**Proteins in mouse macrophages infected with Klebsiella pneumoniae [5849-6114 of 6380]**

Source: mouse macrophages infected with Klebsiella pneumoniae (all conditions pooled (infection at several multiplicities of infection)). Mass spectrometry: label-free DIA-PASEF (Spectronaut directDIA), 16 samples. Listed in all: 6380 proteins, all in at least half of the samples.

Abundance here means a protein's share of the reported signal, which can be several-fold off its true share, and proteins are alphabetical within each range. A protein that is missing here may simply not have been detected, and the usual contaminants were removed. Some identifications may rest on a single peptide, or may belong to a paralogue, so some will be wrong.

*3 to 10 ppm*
symbol,description,matched_species
Abcd2,ATP-binding cassette sub-family D member 2,Mus musculus
Alpk1,Alpha-protein kinase 1,Mus musculus
Anapc16,Anaphase-promoting complex subunit 16,Mus musculus
Ankrd11,Ankyrin repeat domain-containing protein 11,Mus musculus
Ap4b1,AP-4 complex subunit beta-1,Mus musculus
Aptx,Aprataxin,Mus musculus
Arb2a,Cotranscriptional regulator ARB2A,Mus musculus
Arl11,ADP-ribosylation factor-like protein 11,Mus musculus
Arl4c,ADP-ribosylation factor-like protein 4C,Mus musculus
Armt1,Damage-control phosphatase ARMT1,Mus musculus
Asf1a,Histone chaperone ASF1A,Mus musculus
Atp11c,Phospholipid-transporting ATPase 11C,Mus musculus
Atp13a2,Polyamine-transporting ATPase 13A2,Mus musculus
Bag4,BAG family molecular chaperone regulator 4,Mus musculus
Bcl2l11,Bcl-2-like protein 11,Mus musculus
Bloc1s2,Biogenesis of lysosome-related organelles complex 1 subunit 2,Mus musculus
Blzf1,Golgin-45,Mus musculus
Ccdc91,Coiled-coil domain-containing protein 91,Mus musculus
Cenpi,Centromere protein I,Mus musculus
Cep250,Centrosome-associated protein CEP250,Mus musculus
Chd3,Chromodomain helicase DNA binding protein 3,Mus musculus
Clcc1,Chloride channel CLIC-like protein 1,Mus musculus
Clcn5,H(+)/Cl(-) exchange transporter 5,Mus musculus
Ctbs,Di-N-acetylchitobiase,Mus musculus
Ctsf,Cathepsin F,Mus musculus
Daglb,Diacylglycerol lipase-beta,Mus musculus
Dgke,Diacylglycerol kinase epsilon,Mus musculus
Dhrsx,Polyprenol dehydrogenase,Mus musculus
Diaph3,Protein diaphanous homolog 3,Mus musculus
Dis3l,DIS3-like exonuclease 1,Mus musculus
Dnm3,Dynamin-3,Mus musculus
Emc3,ER membrane protein complex subunit 3,Mus musculus
Emsy,BRCA2-interacting transcriptional repressor EMSY,Mus musculus
Epb41l5/Epb41l4b,Band 4.1-like protein 5,Mus musculus
Epn1,Epsin-1,Mus musculus
Fam118b,Protein FAM118B,Mus musculus
fbaA,Fructose-bisphosphate aldolase,Klebsiella pneumoniae
Fer1l5,Fer-1-like protein 5,Mus musculus
Fosl2,Fos-related antigen 2,Mus musculus
fusA,Elongation factor G,Klebsiella pneumoniae
Gnmt,Glycine N-methyltransferase,Mus musculus
Gon7,EKC/KEOPS complex subunit GON7,Mus musculus
Gosr2,Golgi SNAP receptor complex member 2,Mus musculus
Gpatch3,G patch domain-containing protein 3,Mus musculus
H3c1,Histone H3.1,Mus musculus
Hdac6,Protein deacetylase HDAC6,Mus musculus
Hebp2,Heme-binding protein 2,Mus musculus
Il1a,Interleukin-1 alpha,Mus musculus
Ing4/Ing5,Inhibitor of growth protein 4,Mus musculus
Irak4,Interleukin-1 receptor-associated kinase 4,Mus musculus
Itgb1bp1,Integrin beta-1-binding protein 1,Mus musculus
Itpr2,"Inositol 1,4,5-trisphosphate-gated calcium channel ITPR2",Mus musculus
Katnb1,Katanin p80 WD40 repeat-containing subunit B1,Mus musculus
Kbtbd4,Kelch repeat and BTB domain-containing protein 4,Mus musculus
Kctd18,Potassium channel tetramerisation domain containing 18,Mus musculus
Kif1b,Kinesin-like protein KIF1B,Mus musculus
Kin,DNA/RNA-binding protein KIN17,Mus musculus
Klhl20,Kelch-like protein 20,Mus musculus
Kras,GTPase KRas,Mus musculus
Lcor,Ligand dependent nuclear receptor corepressor,Mus musculus
Lin9,Protein lin-9 homolog,Mus musculus
Lst1,Leukocyte-specific transcript 1 protein,Mus musculus
Lyst,Lysosomal-trafficking regulator,Mus musculus
Map2k7,Dual specificity mitogen-activated protein kinase kinase 7,Mus musculus
Meak7,MTOR-associated protein MEAK7,Mus musculus
Mettl5,rRNA N(6)-adenosine-methyltransferase METTL5,Mus musculus
Mff,Mitochondrial fission factor,Mus musculus
Mideas,Mitotic deacetylase associated SANT domain protein,Mus musculus
Mkrn1,E3 ubiquitin-protein ligase makorin-1,Mus musculus
Mphosph6,M-phase phosphoprotein 6,Mus musculus
Mphosph8,M-phase phosphoprotein 8,Mus musculus
Mrnip,MRN complex-interacting protein,Mus musculus
Mrpl51,Large ribosomal subunit protein mL51,Mus musculus
Mtm1,Myotubularin,Mus musculus
Mtrf1,"Peptide chain release factor 1, mitochondrial",Mus musculus
Ndufaf1,"Complex I intermediate-associated protein 30, mitochondrial",Mus musculus
Ndufb1,NADH dehydrogenase [ubiquinone] 1 beta subcomplex subunit 1,Mus musculus
nei,Endonuclease 8,Klebsiella pneumoniae
Nf1,Neurofibromin,Mus musculus
Nprl3,GATOR1 complex protein NPRL3,Mus musculus
Nsmaf,Protein FAN,Mus musculus
Nudt15,Nucleotide triphosphate diphosphatase NUDT15,Mus musculus
Nus1,Dehydrodolichyl diphosphate synthase complex subunit Nus1,Mus musculus
Oma1,"Metalloendopeptidase OMA1, mitochondrial",Mus musculus
Otud7b,OTU domain-containing protein 7B,Mus musculus
Pan2,PAN2-PAN3 deadenylation complex catalytic subunit Pan2,Mus musculus
Papolg,Poly(A) polymerase gamma,Mus musculus
Parp10,Protein mono-ADP-ribosyltransferase PARP10,Mus musculus
Pex13,Peroxisomal membrane protein PEX13,Mus musculus
Pip4k2b,Phosphatidylinositol 5-phosphate 4-kinase type-2 beta,Mus musculus
Polr3h,DNA-directed RNA polymerase III subunit RPC8,Mus musculus
Ppfibp2,Liprin-beta-2,Mus musculus
Prmt9,Protein arginine N-methyltransferase 9,Mus musculus
Ptgs2,Prostaglandin G/H synthase 2,Mus musculus
Ptrh1,Probable peptidyl-tRNA hydrolase,Mus musculus
Q9CQ90,Uncharacterized protein C9orf85 homolog,Mus musculus
Q9CYI0,Protein Njmu-R1,Mus musculus
Rad17,Cell cycle checkpoint protein RAD17,Mus musculus
Rc3h1,Roquin-1,Mus musculus
Rcc1l,RCC1-like G exchanging factor-like protein,Mus musculus
Recql,ATP-dependent DNA helicase Q1,Mus musculus
Relch,RAB11-binding protein RELCH,Mus musculus
Rlim,E3 ubiquitin-protein ligase RLIM,Mus musculus
Rnf10,E3 ubiquitin-protein ligase RNF10,Mus musculus
Rnf157/Mgrn1,E3 ubiquitin ligase Rnf157,Mus musculus
rplE,Large ribosomal subunit protein uL5,Klebsiella pneumoniae
Rpusd3,Mitochondrial mRNA pseudouridine synthase Rpusd3,Mus musculus
Rwdd2b,RWD domain-containing protein 2B,Mus musculus
Sac3d1,SAC3 domain-containing protein 1,Mus musculus
Selenon,Selenoprotein N,Mus musculus
Sephs2,"Selenide, water dikinase 2",Mus musculus
Septin10,Septin-10,Mus musculus
Setx,Probable helicase senataxin,Mus musculus
Sfr1,Swi5-dependent recombination DNA repair protein 1 homolog,Mus musculus
Sil1,Nucleotide exchange factor SIL1,Mus musculus
Slc25a32,Solute carrier family 25 member 32,Mus musculus
Sp2,Transcription factor Sp2,Mus musculus
Srek1ip1,Protein SREK1IP1,Mus musculus
Stx3,Syntaxin-3,Mus musculus
Sufu,Suppressor of fused homolog,Mus musculus
Supt20h,Transcription factor SPT20 homolog,Mus musculus
Taf5,Transcription initiation factor TFIID subunit 5,Mus musculus
Taf6,Transcription initiation factor TFIID subunit 6,Mus musculus
Tcf19,Transcription factor 19-like protein,Mus musculus
Tep1,Telomerase protein component 1,Mus musculus
Tet3,Methylcytosine dioxygenase TET3,Mus musculus
Tmppe,Transmembrane protein with metallophosphoesterase domain,Mus musculus
Traf3ip3,TRAF3-interacting JNK-activating modulator,Mus musculus
Triap1,TP53-regulated inhibitor of apoptosis 1,Mus musculus
Trim16,Tripartite motif-containing protein 16,Mus musculus
Trim26,Tripartite motif-containing protein 26,Mus musculus
Triobp,TRIO and F-actin-binding protein,Mus musculus
Tspan14,Tetraspanin-14,Mus musculus
Tst,Thiosulfate sulfurtransferase,Mus musculus
Ttc33,Tetratricopeptide repeat protein 33,Mus musculus
Ubr3,E3 ubiquitin-protein ligase UBR3,Mus musculus
Usp45,Ubiquitin carboxyl-terminal hydrolase 45,Mus musculus
Utrn,Utrophin,Mus musculus
Vamp2,Vesicle-associated membrane protein 2,Mus musculus
Vps26c,Vacuolar protein sorting-associated protein 26C,Mus musculus
Wdr54,WD repeat-containing protein 54,Mus musculus
Xaf1,XIAP-associated factor 1,Mus musculus
xerD,Tyrosine recombinase XerD,Klebsiella pneumoniae
Xpc,DNA repair protein complementing XP-C cells homolog,Mus musculus
Xpo6,Exportin-6,Mus musculus
Zfp362,Zinc finger protein 362,Mus musculus
Zfp91,E3 ubiquitin-protein ligase ZFP91,Mus musculus
Znf703/Znf503,Zinc finger protein 703,Mus musculus

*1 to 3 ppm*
gene,protein,organism
Abcc5,ATP-binding cassette sub-family C member 5,Mus musculus
Acot2,"Acyl-coenzyme A thioesterase 2, mitochondrial",Mus musculus
Actn2,Alpha-actinin-2,Mus musculus
Adcy7,Adenylate cyclase type 7,Mus musculus
Agtpbp1,Cytosolic carboxypeptidase 1,Mus musculus
Alas1,"5-aminolevulinate synthase, non-specific, mitochondrial",Mus musculus
Alkbh7,"Alpha-ketoglutarate-dependent dioxygenase alkB homolog 7, mitochondrial",Mus musculus
Ankrd35,Ankyrin repeat domain 35,Mus musculus
Asxl2,Putative Polycomb group protein ASXL2,Mus musculus
Atf6,Cyclic AMP-dependent transcription factor ATF-6 alpha,Mus musculus
Aurka,Aurora kinase A,Mus musculus
B3gat3,Galactosylgalactosylxylosylprotein 3-beta-glucuronosyltransferase 3,Mus musculus
Becn1,Beclin-1,Mus musculus
Bin3,Bridging integrator 3,Mus musculus
Bola3,BolA-like protein 3,Mus musculus
C1qa,Complement C1q subcomponent subunit A,Mus musculus
Cacul1,CDK2-associated and cullin domain-containing protein 1,Mus musculus
Ccdc174,Coiled-coil domain-containing protein 174,Mus musculus
Cd302,CD302 antigen,Mus musculus
Cd81,CD81 antigen,Mus musculus
Cep41,Centrosomal protein of 41 kDa,Mus musculus
Cetn2,Centrin-2,Mus musculus
Cfp,Properdin,Mus musculus
Chuk,Inhibitor of nuclear factor kappa-B kinase subunit alpha,Mus musculus
Ciao2b,Cytosolic iron-sulfur assembly component 2B,Mus musculus
cirA,"Outer membrane pore protein, receptor for colicin I, requires TonB",Klebsiella pneumoniae
Cnnm2,Metal transporter CNNM2,Mus musculus
Col9a2,Collagen alpha-2(IX) chain,Mus musculus
Coq9,"Ubiquinone biosynthesis protein COQ9, mitochondrial",Mus musculus
Cpne2,Copine-2,Mus musculus
Cradd,Death domain-containing protein CRADD,Mus musculus
Crtc3,CREB-regulated transcription coactivator 3,Mus musculus
Crybg1,Crystallin beta-gamma domain containing 1,Mus musculus
Csnk1g1,Casein kinase I isoform gamma-1,Mus musculus
Cutc,Copper homeostasis protein cutC homolog,Mus musculus
Dcaf11,DDB1- and CUL4-associated factor 11,Mus musculus
Dst,Dystonin,Mus musculus
Dvl2,Segment polarity protein dishevelled homolog DVL-2,Mus musculus
Dysf,Dysferlin,Mus musculus
Epg5,Ectopic P granules protein 5 homolog,Mus musculus
Erlec1,Endoplasmic reticulum lectin 1,Mus musculus
Evi2a,Protein EVI2A,Mus musculus
Exoc6,Exocyst complex component 6,Mus musculus
Ezh1,Histone-lysine N-methyltransferase EZH1,Mus musculus
Fadd,FAS-associated death domain protein,Mus musculus
Faim,Fas apoptotic inhibitory molecule 1,Mus musculus
Fam118a,Protein FAM118A,Mus musculus
Fbxl18,F-box and leucine-rich repeat protein 18,Mus musculus
fkpA,Peptidyl-prolyl cis-trans isomerase,Klebsiella pneumoniae
Gab2,GRB2-associated-binding protein 2,Mus musculus
Gramd1a,Protein Aster-A,Mus musculus
Hdac10,Polyamine deacetylase HDAC10,Mus musculus
Hectd4,HECT domain E3 ubiquitin protein ligase 4,Mus musculus
Homer3,Homer protein homolog 3,Mus musculus
ilvD,Dihydroxy-acid dehydratase,Klebsiella pneumoniae
Inpp5k,Inositol polyphosphate 5-phosphatase K,Mus musculus
KPN_00514,Sucrose-specific enzyme II,Klebsiella pneumoniae
KPN_01738,Transcriptional regulator (LysR family),Klebsiella pneumoniae
Lrrc8d,Volume-regulated anion channel subunit LRRC8D,Mus musculus
Man1a1,"Mannosyl-oligosaccharide 1,2-alpha-mannosidase IA",Mus musculus
Mastl,Serine/threonine-protein kinase greatwall,Mus musculus
Men1,Menin,Mus musculus
Mmaa,"Methylmalonic aciduria type A homolog, mitochondrial",Mus musculus
Mtcl2,Microtubule cross-linking factor 2,Mus musculus
Mtnd5,NADH-ubiquinone oxidoreductase chain 5,Mus musculus
Ncoa4,Nuclear receptor coactivator 4,Mus musculus
Nfatc3,"Nuclear factor of activated T-cells, cytoplasmic 3",Mus musculus
Nsmce4a,Non-structural maintenance of chromosomes element 4,Mus musculus
Parp3,Protein mono-ADP-ribosyltransferase PARP3,Mus musculus
Pibf1,Progesterone immunomodulatory binding factor 1,Mus musculus
Pid1,"PTB-containing, cubilin and LRP1-interacting protein",Mus musculus
Pkib,cAMP-dependent protein kinase inhibitor beta,Mus musculus
Pold4,DNA polymerase delta subunit 4,Mus musculus
Polr2m,DNA-directed RNA polymerase II subunit GRINL1A,Mus musculus
Pop7,Ribonuclease P protein subunit p20,Mus musculus
Prdm10,PR domain zinc finger protein 10,Mus musculus
Ptp4a1,Protein tyrosine phosphatase type IVA 1,Mus musculus
Rab3d,Ras-related protein Rab-3D,Mus musculus
Rbks,Ribokinase,Mus musculus
Rbm15b,Putative RNA-binding protein 15B,Mus musculus
Recql5,ATP-dependent DNA helicase Q5,Mus musculus
Rfxap,Regulatory factor X-associated protein,Mus musculus
Rlf,Rearranged L-myc fusion sequence,Mus musculus
rpmB,Large ribosomal subunit protein bL28,Klebsiella pneumoniae
Sass6,Spindle assembly abnormal protein 6 homolog,Mus musculus
Ska3,SKA complex subunit 3,Mus musculus
Slc35b1,Solute carrier family 35 member B1,Mus musculus
Smg9,Nonsense-mediated mRNA decay factor SMG9,Mus musculus
Smim26,"Gene model 561, (NCBI)",Mus musculus
Snapc4,snRNA-activating protein complex subunit 4,Mus musculus
Sorl1,Sortilin-related receptor,Mus musculus
Srebf2,Sterol regulatory element-binding protein 2,Mus musculus
Ss18,Protein SSXT,Mus musculus
Stk25,Serine/threonine-protein kinase 25,Mus musculus
Taf7,Transcription initiation factor TFIID subunit 7,Mus musculus
Tango6,Transport and Golgi organization protein 6 homolog,Mus musculus
Tbc1d22b,"TBC1 domain family, member 22B",Mus musculus
Tceanc2,Transcription elongation factor A N-terminal and central domain-containing protein 2,Mus musculus
Tcf12,Transcription factor 12,Mus musculus
Tcp11l1,T-complex protein 11-like protein 1,Mus musculus
Tgfbrap1,Transforming growth factor-beta receptor-associated protein 1,Mus musculus
Thap4,Peroxynitrite isomerase THAP4,Mus musculus
Tmtc3,Protein O-mannosyl-transferase TMTC3,Mus musculus
Tprn,Taperin,Mus musculus
Traf6,TNF receptor-associated factor 6,Mus musculus
Trem2,Triggering receptor expressed on myeloid cells 2,Mus musculus
Trim27,Zinc finger protein RFP,Mus musculus
Trim3,Tripartite motif-containing protein 3,Mus musculus
Ttll4,Tubulin monoglutamylase TTLL4,Mus musculus
Txnip,Thioredoxin-interacting protein,Mus musculus
Vamp3,Vesicle-associated membrane protein 3,Mus musculus
Vmn1r229,Vomeronasal type-1 receptor,Mus musculus
Vps72,Vacuolar protein sorting-associated protein 72 homolog,Mus musculus
Xylt2,Xylosyltransferase 2,Mus musculus
Zfp36l1,mRNA decay activator protein ZFP36L1,Mus musculus
Zfp444,Zinc finger protein 444,Mus musculus
Zfp64,Zinc finger protein 64,Mus musculus
Znf143,Zinc finger protein 143,Mus musculus